Proteins co-purifying with wild-type human SFPQ in arsenite-stressed mouse N2A cells

Sodium arsenite causes oxidative stress and triggers the assembly of cytoplasmic stress granules, which are linked to ALS pathology. HA-tagged wild-type human SFPQ, a nuclear RNA-binding and paraspeckle protein, was expressed in mouse N2A neuroblastoma cells. After arsenite treatment it was immunoprecipitated, and co-purifying proteins were compared with an empty-vector control treated in the same way.

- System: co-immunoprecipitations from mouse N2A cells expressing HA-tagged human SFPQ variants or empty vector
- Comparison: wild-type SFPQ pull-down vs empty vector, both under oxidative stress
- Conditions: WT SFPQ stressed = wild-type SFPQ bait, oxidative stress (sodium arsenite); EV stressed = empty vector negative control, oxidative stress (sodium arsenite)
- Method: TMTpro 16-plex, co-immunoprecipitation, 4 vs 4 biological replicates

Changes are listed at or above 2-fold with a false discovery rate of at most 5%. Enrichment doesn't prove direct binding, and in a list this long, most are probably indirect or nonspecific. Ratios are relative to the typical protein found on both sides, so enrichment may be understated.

Of 3141 proteins compared, 142 were enriched.

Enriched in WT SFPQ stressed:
- Rbmx – RNA-binding motif protein, X chromosome [Q9WV02] — 17×
- Pspc1 – Paraspeckle component 1 [Q8R326] — 7.3×
- Fus – RNA-binding protein FUS [P56959] — 7.2×
- Sfpq – Splicing factor, proline- and glutamine-rich [Q8VIJ6] — 7.2×
- Hnrnpdl – Heterogeneous nuclear ribonucleoprotein D-like [Q9Z130] — 7.1×
- Nono – Non-POU domain-containing octamer-binding protein [Q99K48] — 6.5×
- Rbms3 – RNA-binding motif, single-stranded-interacting protein 3 [Q8BWL5] — 5.8×
- Ilf3 – Interleukin enhancer-binding factor 3 [Q9Z1X4] — 5.7×
- Elavl3 – ELAV-like protein 3 [Q60900] — 5.5×
- Matr3 – Matrin-3 [Q8K310] — 5.2×
- Ybx1 – Y-box-binding protein 1 [P62960] — 5.2×
- Caprin1 – Caprin-1 [Q60865] — 5.2×
- Rbmxl1 – RNA binding motif protein, X-linked-like-1 [Q91VM5] — 5.1×
- Eif2ak2 – Interferon-induced, double-stranded RNA-activated protein kinase [Q03963] — 5×
- Mov10 – Putative helicase MOV-10 [P23249] — 5×
- Dhx9 – ATP-dependent RNA helicase A [O70133] — 5×
- Pum2 – Pumilio homolog 2 [Q80U58] — 4.9×
- Rbm14 – RNA-binding protein 14 [Q8C2Q3] — 4.9×
- Fubp1 – Far upstream element-binding protein 1 [Q91WJ8] — 4.7×
- Pabpc1 – Polyadenylate-binding protein 1 [P29341] — 4.5×
- Raly – RNA-binding protein Raly [Q64012] — 4.4×
- G3bp2 – Ras GTPase-activating protein-binding protein 2 [P97379] — 4.4×
- Elavl4 – ELAV-like protein 4 [Q61701] — 4.3×
- Hnrnpc – Heterogeneous nuclear ribonucleoproteins C1/C2 [Q9Z204] — 4.3×
- Ilf2 – Interleukin enhancer-binding factor 2 [Q9CXY6] — 4.2×
- Usp10 – Ubiquitin carboxyl-terminal hydrolase 10 [P52479] — 4×
- FAM120A – Constitutive coactivator of PPAR-gamma-like protein 1 [Q6A0A9] — 3.9×
- Syncrip – Heterogeneous nuclear ribonucleoprotein Q [Q7TMK9] — 3.8×
- Tial1 – Nucleolysin TIAR [P70318] — 3.8×
- Hnrnpa3 – Heterogeneous nuclear ribonucleoprotein A3 [Q8BG05] — 3.8×
- Elavl1 – ELAV-like protein 1 [P70372] — 3.7×
- Ptbp3 – Polypyrimidine tract-binding protein 3 [Q8BHD7] — 3.7×
- Paip2 – Polyadenylate-binding protein-interacting protein 2 [Q9D6V8] — 3.7×
- Hnrnpab – Heterogeneous nuclear ribonucleoprotein A/B [Q99020] — 3.7×
- Fam98a – Protein FAM98A [Q3TJZ6] — 3.7×
- Apobec3 – DNA dC->dU-editing enzyme APOBEC-3 [Q99J72] — 3.6×
- Purb – Transcriptional regulator protein Pur-beta [O35295] — 3.6×
- Zbp1 – Z-DNA-binding protein 1 [Q9QY24] — 3.6×
- Hnrnpa2b1 – Heterogeneous nuclear ribonucleoproteins A2/B1 [O88569] — 3.6×
- Hnrnpm – Heterogeneous nuclear ribonucleoprotein M [Q9D0E1] — 3.6×
- Khdrbs1 – KH domain-containing, RNA-binding, signal transduction-associated protein 1 [Q60749] — 3.6×
- Tnrc6a – Trinucleotide repeat-containing gene 6A protein [Q3UHK8] — 3.6×
- Atxn2l – Ataxin-2-like protein [Q7TQH0] — 3.6×
- Lsm12 – Protein LSM12 [Q9D0R8] — 3.5×
- Dhx30 – ATP-dependent RNA helicase DHX30 [Q99PU8] — 3.4×
- Larp1 – La-related protein 1 [Q6ZQ58] — 3.4×
- G3bp1 – Ras GTPase-activating protein-binding protein 1 [P97855] — 3.3×
- Ncbp2 – Nuclear cap-binding protein subunit 2 [Q9CQ49] — 3.3×
- Msi1 – RNA-binding protein Musashi homolog 1 [Q61474] — 3.3×
- Hnrnph1 – Heterogeneous nuclear ribonucleoprotein H [O35737] — 3.2×
- Ptbp1 – Polypyrimidine tract-binding protein 1 [P17225] — 3.2×
- Igf2bp3 – Insulin-like growth factor 2 mRNA-binding protein 3 [Q9CPN8] — 3.1×
- Ylpm1 – YLP motif-containing protein 1 [Q9R0I7] — 3.1×
- Casc3 – Protein CASC3 [Q8K3W3] — 3.1×
- Strbp – Spermatid perinuclear RNA-binding protein [Q91WM1] — 3.1×
- Rbms2 – RNA-binding motif, single-stranded-interacting protein 2 [Q8VC70] — 3.1×
- Fam120c – Constitutive coactivator of PPAR-gamma-like protein 2 [Q8C3F2] — 3×
- Hnrnpd – Heterogeneous nuclear ribonucleoprotein D0 [Q60668] — 3×
- Helz2 – 3'-5' exoribonuclease HELZ2 [E9QAM5] — 3×
- Ewsr1 – RNA-binding protein EWS [Q61545] — 3×
- Paip1 – Polyadenylate-binding protein-interacting protein 1 [Q8VE62] — 2.9×
- Eif4g1 – Eukaryotic translation initiation factor 4 gamma 1 [Q6NZJ6] — 2.9×
- Rbm8a – RNA-binding protein 8A [Q9CWZ3] — 2.9×
- Fmr1 – Fragile X messenger ribonucleoprotein 1 [P35922] — 2.9×
- Stau2 – Double-stranded RNA-binding protein Staufen homolog 2 [Q8CJ67] — 2.9×
- Hnrnpa0 – Heterogeneous nuclear ribonucleoprotein A0 [Q9CX86] — 2.8×
- Atxn2 – Ataxin-2 [O70305] — 2.8×
- Ubap2l – Ubiquitin-associated protein 2-like [Q80X50] — 2.8×
- Hnrnpa1 – Heterogeneous nuclear ribonucleoprotein A1 [P49312] — 2.8×
- Hnrnpf – Heterogeneous nuclear ribonucleoprotein F [Q9Z2X1] — 2.8×
- Hnrnpk – Heterogeneous nuclear ribonucleoprotein K [P61979] — 2.7×
- Pcbp3 – Poly(rC)-binding protein 3 [P57722] — 2.7×
- Pura – Transcriptional activator protein Pur-alpha [P42669] — 2.7×
- Prrc2c – Protein PRRC2C [Q3TLH4] — 2.7×
- Rbpms – RNA-binding protein with multiple splicing [Q9WVB0] — 2.7×
- Mrps18b – Small ribosomal subunit protein mS40 [Q99N84] — 2.7×
- Hnrnpl – Heterogeneous nuclear ribonucleoprotein L [Q8R081] — 2.7×
- Znf326 – DBIRD complex subunit ZNF326 [O88291] — 2.7×
- Fxr2 – RNA-binding protein FXR2 [Q9WVR4] — 2.6×
- Helz – Probable helicase with zinc finger domain [Q6DFV5] — 2.6×
- Safb – Scaffold attachment factor B1 [D3YXK2] — 2.6×
- Ybx3 – Y-box-binding protein 3 [Q9JKB3] — 2.6×
- Ngrn – Neugrin [Q99KS2] — 2.6×
- Hnrnpu – Heterogeneous nuclear ribonucleoprotein U [Q8VEK3] — 2.6×
- Khsrp – Far upstream element-binding protein 2 [Q3U0V1] — 2.6×
- Pum1 – Pumilio homolog 1 [Q80U78] — 2.5×
- Ythdf2 – YTH domain-containing family protein 2 [Q91YT7] — 2.5×
- Znf385a – Zinc finger protein 385A [Q8VD12] — 2.5×
- Celf1 – CUGBP Elav-like family member 1 [P28659] — 2.5×
- Ncbp3 – Nuclear cap-binding protein subunit 3 [Q8BZR9] — 2.5×
- Ncbp1 – Nuclear cap-binding protein subunit 1 [Q3UYV9] — 2.5×
- Tnrc6c – Trinucleotide repeat-containing gene 6C protein [Q3UHC0] — 2.5×
- Ythdf1 – YTH domain-containing family protein 1 [P59326] — 2.5×
- Phax – Phosphorylated adapter RNA export protein [Q9JJT9] — 2.5×
- Ago2 – Protein argonaute-2 [Q8CJG0] — 2.4×
- Rbfox2 – RNA binding protein fox-1 homolog 2 [Q8BP71] — 2.4×
- Ncoa5 – Nuclear receptor coactivator 5 [Q91W39] — 2.4×
- Ccar2 – Cell cycle and apoptosis regulator protein 2 [Q8VDP4] — 2.4×
- Srsf9 – Serine/arginine-rich splicing factor 9 [Q9D0B0] — 2.4×
- Maged1 – Melanoma-associated antigen D1 [Q9QYH6] — 2.4×
- Cpeb4 – Cytoplasmic polyadenylation element-binding protein 4 [Q7TN98] — 2.4×
- Eif4e – Eukaryotic translation initiation factor 4E [P63073] — 2.4×
- Tdrd3 – Tudor domain-containing protein 3 [Q91W18] — 2.4×
- Tnrc6b – Trinucleotide repeat-containing gene 6B protein [Q8BKI2] — 2.4×
- Rbms1 – RNA-binding motif, single-stranded-interacting protein 1 [Q91W59] — 2.4×
- Klhl12 – Kelch-like protein 12 [Q8BZM0] — 2.4×
- Zfr – Zinc finger RNA-binding protein [O88532] — 2.3×
- Fxr1 – RNA-binding protein FXR1 [Q61584] — 2.3×
- Mbnl1 – Muscleblind-like protein 1 [Q9JKP5] — 2.3×
- Pabpn1 – Polyadenylate-binding protein 2 [Q8CCS6] — 2.3×
- Tardbp – TAR DNA-binding protein 43 [Q921F2] — 2.3×
- Erh – Enhancer of rudimentary homolog [P84089] — 2.3×
- Hnrnpul1 – Heterogeneous nuclear ribonucleoprotein U-like protein 1 [Q8VDM6] — 2.3×
- Noct – Nocturnin [O35710] — 2.3×
- Tarbp2 – RISC-loading complex subunit TARBP2 [P97473] — 2.3×
- Dkc1 – H/ACA ribonucleoprotein complex subunit DKC1 [Q9ESX5] — 2.3×
- Eif4g3 – Eukaryotic translation initiation factor 4 gamma 3 [Q80XI3] — 2.3×
- Dhx36 – ATP-dependent DNA/RNA helicase DHX36 [Q8VHK9] — 2.3×
- Pnpt1 – Polyribonucleotide nucleotidyltransferase 1, mitochondrial [Q8K1R3] — 2.3×
- Mia3 – Transport and Golgi organization protein 1 homolog [Q8BI84] — 2.2×
- Elavl2 – ELAV-like protein 2 [Q60899] — 2.2×
- Tra2b – Transformer-2 protein homolog beta [P62996] — 2.2×
- Stau1 – Double-stranded RNA-binding protein Staufen homolog 1 [Q9Z108] — 2.2×
- Myef2 – Myelin expression factor 2 [Q8C854] — 2.2×
- Otud4 – OTU domain-containing protein 4 [B2RRE7] — 2.1×
- Prrc2a – Protein PRRC2A [Q7TSC1] — 2.1×
- Smg6 – Telomerase-binding protein EST1A [P61406] — 2.1×
- Tra2a – Transformer-2 protein homolog alpha [Q6PFR5] — 2.1×
- Alg13 – UDP-N-acetylglucosamine transferase subunit ALG13 [Q9D8C3] — 2.1×
- Srsf10 – Serine/arginine-rich splicing factor 10 [Q9R0U0] — 2.1×
- Nufip2 – FMR1-interacting protein NUFIP2 [Q5F2E7] — 2.1×
- Mrps26 – Small ribosomal subunit protein mS26 [Q80ZS3] — 2.1×
- Ptbp2 – Polypyrimidine tract-binding protein 2 [Q91Z31] — 2.1×
- Gemin5 – Gem-associated protein 5 [Q8BX17] — 2.1×
- Larp4b – La-related protein 4B [Q6A0A2] — 2×
- Akap8 – A-kinase anchor protein 8 [Q9DBR0] — 2×
- Oasl1 – 2'-5'-oligoadenylate synthase-like protein 1 [Q8VI94] — 2×
- R3hdm2 – R3H domain-containing protein 2 [Q80TM6] — 2×
- Mrpl44 – Large ribosomal subunit protein mL44 [Q9CY73] — 2×
- Znfx1 – NFX1-type zinc finger-containing protein 1 [Q8R151] — 2×
- Chtop – Chromatin target of PRMT1 protein [Q9CY57] — 2×
- Srsf1 – Serine/arginine-rich splicing factor 1 [Q6PDM2] — 2×

RBMX is by far the most enriched partner under stress, ahead of the DBHS proteins Pspc1, Sfpq and Nono. Stress granule components also appear, including G3bp2, Usp10, Caprin1 and Pabpc1, as do the neuronal ELAV proteins Elavl3 and Elavl4.